# TCDM_06206 (Fatty acyl CoA synthetase 2), Trypanosoma cruzi

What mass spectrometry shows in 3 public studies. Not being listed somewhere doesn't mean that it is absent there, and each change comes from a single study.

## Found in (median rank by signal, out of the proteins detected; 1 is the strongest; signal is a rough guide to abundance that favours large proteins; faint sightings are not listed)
- cultured cells — #590 of 3200 (3 studies, 350 to 750)
- cultured cells (Trypanosoma cruzi with Rattus norvegicus) — #700 of 3100 (1 study)
- cultured cells — #1100 of 1900 (1 study)

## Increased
- Trypanosoma cruzi Sylvio X10 metacyclic trypomastigotes purified from culture vs Trypanosoma cruzi Sylvio X10 epimastigotes from axenic culture | metacyclic trypomastigotes vs epimastigotes | 1.3x (n=4)

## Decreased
- Trypanosoma cruzi Sylvio X10 cell culture-derived trypomastigotes from infected H9-C2 cardiomyocyte cultures vs Trypanosoma cruzi Sylvio X10 epimastigotes from axenic culture | cell-derived trypomastigotes vs epimastigotes | 2.8x (n=4)